## Chlorocebus sabaeus NCAM1, Neural cell adhesion molecule 1

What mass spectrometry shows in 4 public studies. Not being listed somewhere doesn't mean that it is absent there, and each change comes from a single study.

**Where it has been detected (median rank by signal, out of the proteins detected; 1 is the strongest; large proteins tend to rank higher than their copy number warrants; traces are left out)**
Vero E6 cells: no. 810 of 5100 (2 studies, 590 to 1000)
Vero E6 cells (Chlorocebus sabaeus with Severe acute respiratory syndrome coronavirus 2): no. 1100 of 4300 (3 studies, 820 to 1600)
COS-7 cells: no. 4300 of 7900 (1 study)